== Drosophila melanogaster alpha-Est1 (Alpha-Esterase-1) ==

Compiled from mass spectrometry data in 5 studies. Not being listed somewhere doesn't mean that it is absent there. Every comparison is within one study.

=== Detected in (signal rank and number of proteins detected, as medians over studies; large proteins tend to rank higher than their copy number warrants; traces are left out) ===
• midgut — #950 of 1900 (2 studies, 650 to 1200)
• prepupa — #2200 of 6900 (1 study)
• larva — #2300 of 5100 (2 studies, 1400 to 3200)

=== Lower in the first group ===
• salm knockdown vs wild type [indirect flight muscles of adult Drosophila melanogaster]: 1.8x (n=2)